== Gm8730 (60S acidic ribosomal protein P0) in Mus musculus [E9Q070] ==

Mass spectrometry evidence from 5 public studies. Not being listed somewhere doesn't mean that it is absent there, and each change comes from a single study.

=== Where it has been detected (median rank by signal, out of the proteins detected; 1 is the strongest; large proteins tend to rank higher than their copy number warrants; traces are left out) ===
• iKras PDAC cells	#110 of 5100 (1 study)
• rectus femoris muscle	#1100 of 2700 (1 study)

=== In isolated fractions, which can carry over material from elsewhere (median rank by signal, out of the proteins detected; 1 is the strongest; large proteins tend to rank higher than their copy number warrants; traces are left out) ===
• bone marrow-derived dendritic cells, phagosomes	#410 of 2300 (1 study)
• B16-F10 cells, extracellular vesicles	#380 of 1300 (1 study)

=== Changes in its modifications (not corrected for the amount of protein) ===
• S304 phosphorylation (E9Q070): HBSS starvation (1 h) vs fed DMEM, in ULK1-re-expressing cells [ULK1/ULK2 double knockout mouse embryonic fibroblasts]: 2.1× higher (n=5)
• Y24 phosphorylation (E9Q070): HBSS starvation (1 h) vs fed DMEM, in ULK1-re-expressing cells [ULK1/ULK2 double knockout mouse embryonic fibroblasts]: 1.9× higher (n=5)